== Rhodotorula toruloides Valyl-tRNA synthetase (RHTO_02531) ==

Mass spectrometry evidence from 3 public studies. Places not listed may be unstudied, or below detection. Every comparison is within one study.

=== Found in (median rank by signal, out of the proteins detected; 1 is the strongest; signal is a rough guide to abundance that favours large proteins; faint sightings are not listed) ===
- cultured cells	#420 of 2800 (3 studies, 260 to 420)

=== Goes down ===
- Rhodotorula toruloides cells grown on xylose in batch bioreactors; 120 h stationary phase vs 48 h exponential phase: 2.8× (n=3)
- Rhodotorula toruloides cells grown on xylose in batch bioreactors; 168 h late stationary phase vs 48 h exponential phase: 3× (n=3)